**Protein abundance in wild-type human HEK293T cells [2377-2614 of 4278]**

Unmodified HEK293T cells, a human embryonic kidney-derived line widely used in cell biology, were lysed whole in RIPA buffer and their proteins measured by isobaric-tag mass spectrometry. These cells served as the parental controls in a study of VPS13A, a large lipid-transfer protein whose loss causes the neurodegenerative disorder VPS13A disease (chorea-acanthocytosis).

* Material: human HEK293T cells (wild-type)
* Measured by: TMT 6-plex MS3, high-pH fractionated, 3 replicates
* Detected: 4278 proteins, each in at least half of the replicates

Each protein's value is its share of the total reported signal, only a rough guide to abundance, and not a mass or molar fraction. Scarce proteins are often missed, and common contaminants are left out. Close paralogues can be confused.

{"rank": 2377, "gene_name": "VAMP2", "description": "Vesicle-associated membrane protein 2", "abundance (ppm)": 65}
{"rank": 2378, "gene_name": "EIF2AK2", "description": "Interferon-induced, double-stranded RNA-activated protein kinase", "abundance (ppm)": 65}
{"rank": 2379, "gene_name": "SPCS1", "description": "Signal peptidase complex subunit 1", "abundance (ppm)": 65}
{"rank": 2380, "gene_name": "TUBB2A", "description": "Tubulin beta-2A chain", "abundance (ppm)": 65}
{"rank": 2381, "gene_name": "SPC25", "description": "Kinetochore protein Spc25", "abundance (ppm)": 65}
{"rank": 2382, "gene_name": "DCUN1D5", "description": "DCN1-like protein 5", "abundance (ppm)": 65}
{"rank": 2383, "gene_name": "ZNG1B", "description": "Zinc-regulated GTPase metalloprotein activator 1B", "abundance (ppm)": 65}
{"rank": 2384, "gene_name": "MRPS6", "description": "Small ribosomal subunit protein bS6m", "abundance (ppm)": 65}
{"rank": 2385, "gene_name": "RAD18", "description": "E3 ubiquitin-protein ligase RAD18", "abundance (ppm)": 65}
{"rank": 2386, "gene_name": "SLC5A6", "description": "Sodium-dependent multivitamin transporter", "abundance (ppm)": 65}
{"rank": 2387, "gene_name": "SDHC", "description": "Succinate dehydrogenase cytochrome b560 subunit, mitochondrial", "abundance (ppm)": 65}
{"rank": 2388, "gene_name": "COMMD9", "description": "COMM domain-containing protein 9", "abundance (ppm)": 65}
{"rank": 2389, "gene_name": "COG2", "description": "Conserved oligomeric Golgi complex subunit 2", "abundance (ppm)": 65}
{"rank": 2390, "gene_name": "EMC8", "description": "ER membrane protein complex subunit 8", "abundance (ppm)": 65}
{"rank": 2391, "gene_name": "DRAP1", "description": "Dr1-associated corepressor", "abundance (ppm)": 64}
{"rank": 2392, "gene_name": "EXOC1", "description": "Exocyst complex component 1", "abundance (ppm)": 64}
{"rank": 2393, "gene_name": "KPNA4", "description": "Importin subunit alpha-3", "abundance (ppm)": 64}
{"rank": 2394, "gene_name": "PSMG1", "description": "Proteasome assembly chaperone 1", "abundance (ppm)": 64}
{"rank": 2395, "gene_name": "TTC19", "description": "Tetratricopeptide repeat protein 19, mitochondrial", "abundance (ppm)": 64}
{"rank": 2396, "gene_name": "CZIB", "description": "CXXC motif containing zinc binding protein", "abundance (ppm)": 64}
{"rank": 2397, "gene_name": "NUP210", "description": "Nuclear pore membrane glycoprotein 210", "abundance (ppm)": 64}
{"rank": 2398, "gene_name": "NUP58", "description": "Nucleoporin p58/p45", "abundance (ppm)": 64}
{"rank": 2399, "gene_name": "METTL3", "description": "N(6)-adenosine-methyltransferase catalytic subunit METTL3", "abundance (ppm)": 64}
{"rank": 2400, "gene_name": "PWP1", "description": "Periodic tryptophan protein 1 homolog", "abundance (ppm)": 64}
{"rank": 2401, "gene_name": "ATP6V0A1", "description": "V-type proton ATPase 116 kDa subunit a 1", "abundance (ppm)": 64}
{"rank": 2402, "gene_name": "NUP43", "description": "Nucleoporin Nup43", "abundance (ppm)": 64}
{"rank": 2403, "gene_name": "MSH3", "description": "DNA mismatch repair protein Msh3", "abundance (ppm)": 64}
{"rank": 2404, "gene_name": "COPE", "description": "Coatomer subunit epsilon", "abundance (ppm)": 64}
{"rank": 2405, "gene_name": "SMARCD2", "description": "SWI/SNF-related matrix-associated actin-dependent regulator of chromatin subfamily D member 2", "abundance (ppm)": 64}
{"rank": 2406, "gene_name": "PWP2", "description": "Periodic tryptophan protein 2 homolog", "abundance (ppm)": 64}
{"rank": 2407, "gene_name": "WDR46", "description": "WD repeat-containing protein 46", "abundance (ppm)": 64}
{"rank": 2408, "gene_name": "CRYZL1", "description": "Quinone oxidoreductase-like protein 1", "abundance (ppm)": 64}
{"rank": 2409, "gene_name": "SMYD5", "description": "Protein-lysine N-trimethyltransferase SMYD5", "abundance (ppm)": 64}
{"rank": 2410, "gene_name": "MRPL24", "description": "Large ribosomal subunit protein uL24m", "abundance (ppm)": 63}
{"rank": 2411, "gene_name": "APC", "description": "Adenomatous polyposis coli protein", "abundance (ppm)": 63}
{"rank": 2412, "gene_name": "MARK3", "description": "MAP/microtubule affinity-regulating kinase 3", "abundance (ppm)": 63}
{"rank": 2413, "gene_name": "ARF6", "description": "ADP-ribosylation factor 6", "abundance (ppm)": 63}
{"rank": 2414, "gene_name": "ARIH1", "description": "E3 ubiquitin-protein ligase ARIH1", "abundance (ppm)": 63}
{"rank": 2415, "gene_name": "EIF1", "description": "Eukaryotic translation initiation factor 1", "abundance (ppm)": 63}
{"rank": 2416, "gene_name": "PCK2", "description": "Phosphoenolpyruvate carboxykinase [GTP], mitochondrial", "abundance (ppm)": 63}
{"rank": 2417, "gene_name": "ALCAM", "description": "CD166 antigen", "abundance (ppm)": 63}
{"rank": 2418, "gene_name": "SF3B4", "description": "Splicing factor 3B subunit 4", "abundance (ppm)": 63}
{"rank": 2419, "gene_name": "IRGQ", "description": "Immunity-related GTPase family Q protein", "abundance (ppm)": 63}
{"rank": 2420, "gene_name": "HAX1", "description": "HCLS1-associated protein X-1", "abundance (ppm)": 63}
{"rank": 2421, "gene_name": "MRPS28", "description": "Small ribosomal subunit protein bS1m", "abundance (ppm)": 63}
{"rank": 2422, "gene_name": "PLCG1", "description": "1-phosphatidylinositol 4,5-bisphosphate phosphodiesterase gamma-1", "abundance (ppm)": 63}
{"rank": 2423, "gene_name": "BUD31", "description": "Protein BUD31 homolog", "abundance (ppm)": 63}
{"rank": 2424, "gene_name": "CUL5", "description": "Cullin-5", "abundance (ppm)": 63}
{"rank": 2425, "gene_name": "COTL1", "description": "Coactosin-like protein", "abundance (ppm)": 63}
{"rank": 2426, "gene_name": "DDAH1", "description": "N(G),N(G)-dimethylarginine dimethylaminohydrolase 1", "abundance (ppm)": 62}
{"rank": 2427, "gene_name": "MPP1", "description": "55 kDa erythrocyte membrane protein", "abundance (ppm)": 62}
{"rank": 2428, "gene_name": "COX6B1", "description": "Cytochrome c oxidase subunit 6B1", "abundance (ppm)": 62}
{"rank": 2429, "gene_name": "EXOC4", "description": "Exocyst complex component 4", "abundance (ppm)": 62}
{"rank": 2430, "gene_name": "KNOP1", "description": "Lysine-rich nucleolar protein 1", "abundance (ppm)": 62}
{"rank": 2431, "gene_name": "MRPL13", "description": "Large ribosomal subunit protein uL13m", "abundance (ppm)": 62}
{"rank": 2432, "gene_name": "ACOT13", "description": "Acyl-coenzyme A thioesterase 13", "abundance (ppm)": 62}
{"rank": 2433, "gene_name": "TRIM25", "description": "E3 ubiquitin/ISG15 ligase TRIM25", "abundance (ppm)": 62}
{"rank": 2434, "gene_name": "PTRHD1", "description": "Putative peptidyl-tRNA hydrolase PTRHD1", "abundance (ppm)": 62}
{"rank": 2435, "gene_name": "PSPH", "description": "Phosphoserine phosphatase", "abundance (ppm)": 62}
{"rank": 2436, "gene_name": "PANK4", "description": "4'-phosphopantetheine phosphatase", "abundance (ppm)": 62}
{"rank": 2437, "gene_name": "EP300", "description": "Histone acetyltransferase p300", "abundance (ppm)": 62}
{"rank": 2438, "gene_name": "ELP3", "description": "Elongator complex protein 3", "abundance (ppm)": 62}
{"rank": 2439, "gene_name": "PDCD6", "description": "Programmed cell death protein 6", "abundance (ppm)": 62}
{"rank": 2440, "gene_name": "BCKDHA", "description": "2-oxoisovalerate dehydrogenase subunit alpha, mitochondrial", "abundance (ppm)": 62}
{"rank": 2441, "gene_name": "DTL", "description": "Denticleless protein homolog", "abundance (ppm)": 62}
{"rank": 2442, "gene_name": "METAP1", "description": "Methionine aminopeptidase 1", "abundance (ppm)": 62}
{"rank": 2443, "gene_name": "ATG4B", "description": "Cysteine protease ATG4B", "abundance (ppm)": 62}
{"rank": 2444, "gene_name": "CHTF18", "description": "Chromosome transmission fidelity protein 18 homolog", "abundance (ppm)": 62}
{"rank": 2445, "gene_name": "NDUFB7", "description": "NADH dehydrogenase [ubiquinone] 1 beta subcomplex subunit 7", "abundance (ppm)": 61}
{"rank": 2446, "gene_name": "CREB1", "description": "Cyclic AMP-responsive element-binding protein 1", "abundance (ppm)": 61}
{"rank": 2447, "gene_name": "SPCS3", "description": "Signal peptidase complex subunit 3", "abundance (ppm)": 61}
{"rank": 2448, "gene_name": "CHD1", "description": "Chromodomain-helicase-DNA-binding protein 1", "abundance (ppm)": 61}
{"rank": 2449, "gene_name": "PFDN1", "description": "Prefoldin subunit 1", "abundance (ppm)": 61}
{"rank": 2450, "gene_name": "CAMK2D", "description": "Calcium/calmodulin-dependent protein kinase type II subunit delta", "abundance (ppm)": 61}
{"rank": 2451, "gene_name": "MRPS16", "description": "Small ribosomal subunit protein bS16m", "abundance (ppm)": 61}
{"rank": 2452, "gene_name": "CPOX", "description": "Oxygen-dependent coproporphyrinogen-III oxidase, mitochondrial", "abundance (ppm)": 61}
{"rank": 2453, "gene_name": "MRPL50", "description": "Large ribosomal subunit protein mL50", "abundance (ppm)": 61}
{"rank": 2454, "gene_name": "EIF4E", "description": "Eukaryotic translation initiation factor 4E", "abundance (ppm)": 61}
{"rank": 2455, "gene_name": "KATNA1", "description": "Katanin p60 ATPase-containing subunit A1", "abundance (ppm)": 61}
{"rank": 2456, "gene_name": "DNAJC10", "description": "DnaJ homolog subfamily C member 10", "abundance (ppm)": 61}
{"rank": 2457, "gene_name": "POLR1E", "description": "DNA-directed RNA polymerase I subunit RPA49", "abundance (ppm)": 60}
{"rank": 2458, "gene_name": "STX18", "description": "Syntaxin-18", "abundance (ppm)": 60}
{"rank": 2459, "gene_name": "PPP3CA", "description": "Protein phosphatase 3 catalytic subunit alpha", "abundance (ppm)": 60}
{"rank": 2460, "gene_name": "GNS", "description": "N-acetylglucosamine-6-sulfatase", "abundance (ppm)": 60}
{"rank": 2461, "gene_name": "KIF15", "description": "Kinesin-like protein KIF15", "abundance (ppm)": 60}
{"rank": 2462, "gene_name": "UTP6", "description": "U3 small nucleolar RNA-associated protein 6 homolog", "abundance (ppm)": 60}
{"rank": 2463, "gene_name": "RNF2", "description": "E3 ubiquitin-protein ligase RING2", "abundance (ppm)": 60}
{"rank": 2464, "gene_name": "GNE", "description": "Bifunctional UDP-N-acetylglucosamine 2-epimerase/N-acetylmannosamine kinase", "abundance (ppm)": 60}
{"rank": 2465, "gene_name": "NDUFA8", "description": "NADH dehydrogenase [ubiquinone] 1 alpha subcomplex subunit 8", "abundance (ppm)": 60}
{"rank": 2466, "gene_name": "ASPSCR1", "description": "Tether containing UBX domain for GLUT4", "abundance (ppm)": 60}
{"rank": 2467, "gene_name": "DNAJA3", "description": "DnaJ homolog subfamily A member 3, mitochondrial", "abundance (ppm)": 60}
{"rank": 2468, "gene_name": "POLR3E", "description": "DNA-directed RNA polymerase III subunit RPC5", "abundance (ppm)": 60}
{"rank": 2469, "gene_name": "WASHC5", "description": "WASH complex subunit 5", "abundance (ppm)": 60}
{"rank": 2470, "gene_name": "CASC3", "description": "Protein CASC3", "abundance (ppm)": 60}
{"rank": 2471, "gene_name": "CWC27", "description": "Spliceosome-associated protein CWC27 homolog", "abundance (ppm)": 60}
{"rank": 2472, "gene_name": "QDPR", "description": "Dihydropteridine reductase", "abundance (ppm)": 60}
{"rank": 2473, "gene_name": "ARFGAP2", "description": "ADP-ribosylation factor GTPase-activating protein 2", "abundance (ppm)": 60}
{"rank": 2474, "gene_name": "NADK2", "description": "NAD kinase 2, mitochondrial", "abundance (ppm)": 60}
{"rank": 2475, "gene_name": "AAMDC", "description": "Mth938 domain-containing protein", "abundance (ppm)": 59}
{"rank": 2476, "gene_name": "DBT", "description": "Lipoamide acyltransferase component of branched-chain alpha-keto acid dehydrogenase complex, mitochondrial", "abundance (ppm)": 59}
{"rank": 2477, "gene_name": "DHX16", "description": "Pre-mRNA-splicing factor ATP-dependent RNA helicase DHX16", "abundance (ppm)": 59}
{"rank": 2478, "gene_name": "CHCHD4", "description": "Mitochondrial intermembrane space import and assembly protein 40", "abundance (ppm)": 59}
{"rank": 2479, "gene_name": "ADI1", "description": "Acireductone dioxygenase", "abundance (ppm)": 59}
{"rank": 2480, "gene_name": "HNRNPH2", "description": "Heterogeneous nuclear ribonucleoprotein H2", "abundance (ppm)": 59}
{"rank": 2481, "gene_name": "NCAPG2", "description": "Condensin-2 complex subunit G2", "abundance (ppm)": 59}
{"rank": 2482, "gene_name": "LAMTOR1", "description": "Ragulator complex protein LAMTOR1", "abundance (ppm)": 59}
{"rank": 2483, "gene_name": "RAB18", "description": "Ras-related protein Rab-18", "abundance (ppm)": 59}
{"rank": 2484, "gene_name": "FKBP2", "description": "Peptidyl-prolyl cis-trans isomerase FKBP2", "abundance (ppm)": 59}
{"rank": 2485, "gene_name": "CASK", "description": "Peripheral plasma membrane protein CASK", "abundance (ppm)": 59}
{"rank": 2486, "gene_name": "CPSF2", "description": "Cleavage and polyadenylation specificity factor subunit 2", "abundance (ppm)": 59}
{"rank": 2487, "gene_name": "NFIA", "description": "Nuclear factor 1 A-type", "abundance (ppm)": 59}
{"rank": 2488, "gene_name": "SLC19A1", "description": "Reduced folate transporter", "abundance (ppm)": 59}
{"rank": 2489, "gene_name": "NFRKB", "description": "Nuclear factor related to kappa-B-binding protein", "abundance (ppm)": 59}
{"rank": 2490, "gene_name": "MMGT1", "description": "ER membrane protein complex subunit 5", "abundance (ppm)": 59}
{"rank": 2491, "gene_name": "THG1L", "description": "Probable tRNA(His) guanylyltransferase", "abundance (ppm)": 59}
{"rank": 2492, "gene_name": "PLOD3", "description": "Multifunctional procollagen lysine hydroxylase and glycosyltransferase LH3", "abundance (ppm)": 59}
{"rank": 2493, "gene_name": "CCS", "description": "Copper chaperone for superoxide dismutase", "abundance (ppm)": 59}
{"rank": 2494, "gene_name": "GTSE1", "description": "G2 and S phase-expressed protein 1", "abundance (ppm)": 59}
{"rank": 2495, "gene_name": "RAP2C", "description": "Ras-related protein Rap-2c", "abundance (ppm)": 59}
{"rank": 2496, "gene_name": "THUMPD3", "description": "tRNA (guanine(6)-N(2))-methyltransferase THUMP3", "abundance (ppm)": 59}
{"rank": 2497, "gene_name": "MRPL1", "description": "Large ribosomal subunit protein uL1m", "abundance (ppm)": 58}
{"rank": 2498, "gene_name": "CHID1", "description": "Chitinase domain-containing protein 1", "abundance (ppm)": 58}
{"rank": 2499, "gene_name": "CMAS", "description": "N-acylneuraminate cytidylyltransferase", "abundance (ppm)": 58}
{"rank": 2500, "gene_name": "GHITM", "description": "Growth hormone-inducible transmembrane protein", "abundance (ppm)": 58}
{"rank": 2501, "gene_name": "PTK7", "description": "Inactive tyrosine-protein kinase 7", "abundance (ppm)": 58}
{"rank": 2502, "gene_name": "DGCR8", "description": "Microprocessor complex subunit DGCR8", "abundance (ppm)": 58}
{"rank": 2503, "gene_name": "GOLGA5", "description": "Golgin subfamily A member 5", "abundance (ppm)": 58}
{"rank": 2504, "gene_name": "ZBTB33", "description": "Transcriptional regulator Kaiso", "abundance (ppm)": 58}
{"rank": 2505, "gene_name": "SRSF2", "description": "Serine/arginine-rich splicing factor 2", "abundance (ppm)": 58}
{"rank": 2506, "gene_name": "NDC80", "description": "Kinetochore protein NDC80 homolog", "abundance (ppm)": 58}
{"rank": 2507, "gene_name": "MTOR", "description": "Serine/threonine-protein kinase mTOR", "abundance (ppm)": 58}
{"rank": 2508, "gene_name": "ECSIT", "description": "Evolutionarily conserved signaling intermediate in Toll pathway, mitochondrial", "abundance (ppm)": 58}
{"rank": 2509, "gene_name": "EXOSC6", "description": "Exosome complex component MTR3", "abundance (ppm)": 58}
{"rank": 2510, "gene_name": "MRPL2", "description": "Large ribosomal subunit protein uL2m", "abundance (ppm)": 58}
{"rank": 2511, "gene_name": "SLU7", "description": "Pre-mRNA-splicing factor SLU7", "abundance (ppm)": 58}
{"rank": 2512, "gene_name": "PURA", "description": "Transcriptional activator protein Pur-alpha", "abundance (ppm)": 58}
{"rank": 2513, "gene_name": "CAPN7", "description": "Calpain-7", "abundance (ppm)": 57}
{"rank": 2514, "gene_name": "ZNHIT6", "description": "Box C/D snoRNA protein 1", "abundance (ppm)": 57}
{"rank": 2515, "gene_name": "MAP2K3", "description": "Dual specificity mitogen-activated protein kinase kinase 3", "abundance (ppm)": 57}
{"rank": 2516, "gene_name": "RABGGTB", "description": "Geranylgeranyl transferase type-2 subunit beta", "abundance (ppm)": 57}
{"rank": 2517, "gene_name": "HINT2", "description": "Adenosine 5'-monophosphoramidase HINT2", "abundance (ppm)": 57}
{"rank": 2518, "gene_name": "BUB1B", "description": "Mitotic checkpoint serine/threonine-protein kinase BUB1 beta", "abundance (ppm)": 57}
{"rank": 2519, "gene_name": "VKORC1", "description": "Vitamin K epoxide reductase complex subunit 1", "abundance (ppm)": 57}
{"rank": 2520, "gene_name": "HSBP1", "description": "Heat shock factor-binding protein 1", "abundance (ppm)": 57}
{"rank": 2521, "gene_name": "SMC5", "description": "Structural maintenance of chromosomes protein 5", "abundance (ppm)": 57}
{"rank": 2522, "gene_name": "MOV10", "description": "Helicase MOV-10", "abundance (ppm)": 57}
{"rank": 2523, "gene_name": "NEPRO", "description": "Nucleolus and neural progenitor protein", "abundance (ppm)": 57}
{"rank": 2524, "gene_name": "CPVL", "description": "Probable serine carboxypeptidase CPVL", "abundance (ppm)": 57}
{"rank": 2525, "gene_name": "PAK4", "description": "Serine/threonine-protein kinase PAK 4", "abundance (ppm)": 57}
{"rank": 2526, "gene_name": "CDC40", "description": "Pre-mRNA-processing factor 17", "abundance (ppm)": 57}
{"rank": 2527, "gene_name": "FSAF1", "description": "40S small subunit processome assembly factor 1", "abundance (ppm)": 57}
{"rank": 2528, "gene_name": "NLE1", "description": "Notchless protein homolog 1", "abundance (ppm)": 57}
{"rank": 2529, "gene_name": "MGST1", "description": "Microsomal glutathione S-transferase 1", "abundance (ppm)": 57}
{"rank": 2530, "gene_name": "SLC25A10", "description": "Mitochondrial dicarboxylate carrier", "abundance (ppm)": 57}
{"rank": 2531, "gene_name": "FAHD2A", "description": "Oxaloacetate tautomerase FAHD2A, mitochondrial", "abundance (ppm)": 57}
{"rank": 2532, "gene_name": "UBR7", "description": "Putative E3 ubiquitin-protein ligase UBR7", "abundance (ppm)": 57}
{"rank": 2533, "gene_name": "ORC2", "description": "Origin recognition complex subunit 2", "abundance (ppm)": 57}
{"rank": 2534, "gene_name": "PLBD2", "description": "Putative phospholipase B-like 2", "abundance (ppm)": 57}
{"rank": 2535, "gene_name": "SURF2", "description": "Surfeit locus protein 2", "abundance (ppm)": 57}
{"rank": 2536, "gene_name": "ARFGAP3", "description": "ADP-ribosylation factor GTPase-activating protein 3", "abundance (ppm)": 57}
{"rank": 2537, "gene_name": "SLC7A5", "description": "Large neutral amino acids transporter small subunit 1", "abundance (ppm)": 56}
{"rank": 2538, "gene_name": "PRR3", "description": "Proline-rich protein 3", "abundance (ppm)": 56}
{"rank": 2539, "gene_name": "NT5C2", "description": "Cytosolic purine 5'-nucleotidase", "abundance (ppm)": 56}
{"rank": 2540, "gene_name": "SCO1", "description": "Protein SCO1 homolog, mitochondrial", "abundance (ppm)": 56}
{"rank": 2541, "gene_name": "NSMCE3", "description": "Non-structural maintenance of chromosomes element 3 homolog", "abundance (ppm)": 56}
{"rank": 2542, "gene_name": "CHAC2", "description": "Glutathione-specific gamma-glutamylcyclotransferase 2", "abundance (ppm)": 56}
{"rank": 2543, "gene_name": "PIK3R4", "description": "Phosphoinositide 3-kinase regulatory subunit 4", "abundance (ppm)": 56}
{"rank": 2544, "gene_name": "RNF113A", "description": "E3 ubiquitin-protein ligase RNF113A", "abundance (ppm)": 56}
{"rank": 2545, "gene_name": "DNAJC3", "description": "DnaJ homolog subfamily C member 3", "abundance (ppm)": 56}
{"rank": 2546, "gene_name": "GMPPB", "description": "Mannose-1-phosphate guanylyltransferase catalytic subunit beta", "abundance (ppm)": 56}
{"rank": 2547, "gene_name": "USP47", "description": "Ubiquitin carboxyl-terminal hydrolase 47", "abundance (ppm)": 56}
{"rank": 2548, "gene_name": "EIF4ENIF1", "description": "Eukaryotic translation initiation factor 4E transporter", "abundance (ppm)": 56}
{"rank": 2549, "gene_name": "UBXN7", "description": "UBX domain-containing protein 7", "abundance (ppm)": 56}
{"rank": 2550, "gene_name": "RNF114", "description": "E3 ubiquitin-protein ligase RNF114", "abundance (ppm)": 56}
{"rank": 2551, "gene_name": "ECHDC1", "description": "Ethylmalonyl-CoA decarboxylase", "abundance (ppm)": 56}
{"rank": 2552, "gene_name": "PIGS", "description": "GPI-anchor transamidase component PIGS", "abundance (ppm)": 56}
{"rank": 2553, "gene_name": "GADD45GIP1", "description": "Large ribosomal subunit protein mL64", "abundance (ppm)": 55}
{"rank": 2554, "gene_name": "PRPSAP2", "description": "Phosphoribosyl pyrophosphate synthase-associated protein 2", "abundance (ppm)": 55}
{"rank": 2555, "gene_name": "DDX50", "description": "ATP-dependent RNA helicase DDX50", "abundance (ppm)": 55}
{"rank": 2556, "gene_name": "SUGP1", "description": "SURP and G-patch domain-containing protein 1", "abundance (ppm)": 55}
{"rank": 2557, "gene_name": "SPOUT1", "description": "28S rRNA (uridine-N(3))-methyltransferase", "abundance (ppm)": 55}
{"rank": 2558, "gene_name": "RIC8A", "description": "Chaperone Ric-8A", "abundance (ppm)": 55}
{"rank": 2559, "gene_name": "LYPLA2", "description": "Acyl-protein thioesterase 2", "abundance (ppm)": 55}
{"rank": 2560, "gene_name": "FTSJ1", "description": "tRNA (cytidine(32)/guanosine(34)-2'-O)-methyltransferase", "abundance (ppm)": 55}
{"rank": 2561, "gene_name": "MRPL52", "description": "Large ribosomal subunit protein mL52", "abundance (ppm)": 55}
{"rank": 2562, "gene_name": "INPP5F", "description": "Phosphatidylinositide phosphatase SAC2", "abundance (ppm)": 55}
{"rank": 2563, "gene_name": "ATP5F1D", "description": "ATP synthase F(1) complex subunit delta, mitochondrial", "abundance (ppm)": 55}
{"rank": 2564, "gene_name": "PNISR", "description": "Arginine/serine-rich protein PNISR", "abundance (ppm)": 55}
{"rank": 2565, "gene_name": "COX7A2L", "description": "Cytochrome c oxidase subunit 7A2-like, mitochondrial", "abundance (ppm)": 55}
{"rank": 2566, "gene_name": "ATL2", "description": "Atlastin-2", "abundance (ppm)": 55}
{"rank": 2567, "gene_name": "FOXK1", "description": "Forkhead box protein K1", "abundance (ppm)": 55}
{"rank": 2568, "gene_name": "NIP7", "description": "60S ribosome subunit biogenesis protein NIP7 homolog", "abundance (ppm)": 55}
{"rank": 2569, "gene_name": "KMT2A", "description": "Histone-lysine N-methyltransferase 2A", "abundance (ppm)": 55}
{"rank": 2570, "gene_name": "CCDC51", "description": "Mitochondrial potassium channel", "abundance (ppm)": 55}
{"rank": 2571, "gene_name": "COA4", "description": "Cytochrome c oxidase assembly factor 4 homolog, mitochondrial", "abundance (ppm)": 55}
{"rank": 2572, "gene_name": "CHMP3", "description": "Charged multivesicular body protein 3", "abundance (ppm)": 55}
{"rank": 2573, "gene_name": "GPD1L", "description": "Glycerol-3-phosphate dehydrogenase 1-like protein", "abundance (ppm)": 54}
{"rank": 2574, "gene_name": "NSD3", "description": "Histone-lysine N-methyltransferase NSD3", "abundance (ppm)": 54}
{"rank": 2575, "gene_name": "EXOSC2", "description": "Exosome complex component RRP4", "abundance (ppm)": 54}
{"rank": 2576, "gene_name": "PRKCD", "description": "Protein kinase C delta type", "abundance (ppm)": 54}
{"rank": 2577, "gene_name": "RAB8A", "description": "Ras-related protein Rab-8A", "abundance (ppm)": 54}
{"rank": 2578, "gene_name": "HEBP2", "description": "Heme-binding protein 2", "abundance (ppm)": 54}
{"rank": 2579, "gene_name": "ATP13A1", "description": "Endoplasmic reticulum transmembrane helix translocase", "abundance (ppm)": 54}
{"rank": 2580, "gene_name": "GINS2", "description": "DNA replication complex GINS protein PSF2", "abundance (ppm)": 54}
{"rank": 2581, "gene_name": "NT5DC2", "description": "5'-nucleotidase domain-containing protein 2", "abundance (ppm)": 54}
{"rank": 2582, "gene_name": "WARS2", "description": "Tryptophan--tRNA ligase, mitochondrial", "abundance (ppm)": 54}
{"rank": 2583, "gene_name": "DTD1", "description": "D-aminoacyl-tRNA deacylase 1", "abundance (ppm)": 54}
{"rank": 2584, "gene_name": "ERGIC1", "description": "Endoplasmic reticulum-Golgi intermediate compartment protein 1", "abundance (ppm)": 54}
{"rank": 2585, "gene_name": "COIL", "description": "Coilin", "abundance (ppm)": 54}
{"rank": 2586, "gene_name": "TRIR", "description": "Telomerase RNA component interacting RNase", "abundance (ppm)": 54}
{"rank": 2587, "gene_name": "HAUS6", "description": "HAUS augmin-like complex subunit 6", "abundance (ppm)": 54}
{"rank": 2588, "gene_name": "MAP4K4", "description": "Mitogen-activated protein kinase kinase kinase kinase 4", "abundance (ppm)": 54}
{"rank": 2589, "gene_name": "STRIP1", "description": "Striatin-interacting protein 1", "abundance (ppm)": 54}
{"rank": 2590, "gene_name": "MYL12B", "description": "Myosin regulatory light chain 12B", "abundance (ppm)": 54}
{"rank": 2591, "gene_name": "CIAO1", "description": "Probable cytosolic iron-sulfur protein assembly protein CIAO1", "abundance (ppm)": 54}
{"rank": 2592, "gene_name": "PIGT", "description": "GPI-anchor transamidase component PIGT", "abundance (ppm)": 54}
{"rank": 2593, "gene_name": "SRGAP2", "description": "SLIT-ROBO Rho GTPase-activating protein 2", "abundance (ppm)": 54}
{"rank": 2594, "gene_name": "ZFP64", "description": "Zinc finger protein 64", "abundance (ppm)": 54}
{"rank": 2595, "gene_name": "ACADSB", "description": "Short/branched chain specific acyl-CoA dehydrogenase, mitochondrial", "abundance (ppm)": 54}
{"rank": 2596, "gene_name": "ESF1", "description": "ESF1 homolog", "abundance (ppm)": 54}
{"rank": 2597, "gene_name": "TBCD", "description": "Tubulin-specific chaperone D", "abundance (ppm)": 54}
{"rank": 2598, "gene_name": "NUP85", "description": "Nuclear pore complex protein Nup85", "abundance (ppm)": 54}
{"rank": 2599, "gene_name": "BNIP1", "description": "Vesicle transport protein SEC20", "abundance (ppm)": 54}
{"rank": 2600, "gene_name": "DCAF7", "description": "DDB1- and CUL4-associated factor 7", "abundance (ppm)": 54}
{"rank": 2601, "gene_name": "LAS1L", "description": "Ribosomal biogenesis protein LAS1L", "abundance (ppm)": 54}
{"rank": 2602, "gene_name": "CWC15", "description": "Spliceosome-associated protein CWC15 homolog", "abundance (ppm)": 54}
{"rank": 2603, "gene_name": "TMEM97", "description": "Sigma intracellular receptor 2", "abundance (ppm)": 54}
{"rank": 2604, "gene_name": "MSI2", "description": "RNA-binding protein Musashi homolog 2", "abundance (ppm)": 54}
{"rank": 2605, "gene_name": "ATP11C", "description": "Phospholipid-transporting ATPase IG", "abundance (ppm)": 54}
{"rank": 2606, "gene_name": "PPIP5K2", "description": "Inositol hexakisphosphate and diphosphoinositol-pentakisphosphate kinase 2", "abundance (ppm)": 53}
{"rank": 2607, "gene_name": "MRPS10", "description": "Small ribosomal subunit protein uS10m", "abundance (ppm)": 53}
{"rank": 2608, "gene_name": "MIF", "description": "Macrophage migration inhibitory factor", "abundance (ppm)": 53}
{"rank": 2609, "gene_name": "DCAF16", "description": "DDB1- and CUL4-associated factor 16", "abundance (ppm)": 53}
{"rank": 2610, "gene_name": "GMFB", "description": "Glia maturation factor beta", "abundance (ppm)": 53}
{"rank": 2611, "gene_name": "LSM8", "description": "U6 snRNA-associated Sm-like protein LSm8", "abundance (ppm)": 53}
{"rank": 2612, "gene_name": "MRPL38", "description": "Large ribosomal subunit protein mL38", "abundance (ppm)": 53}
{"rank": 2613, "gene_name": "EARS2", "description": "Nondiscriminating glutamyl-tRNA synthetase EARS2, mitochondrial", "abundance (ppm)": 53}
{"rank": 2614, "gene_name": "CGGBP1", "description": "CGG triplet repeat-binding protein 1", "abundance (ppm)": 53}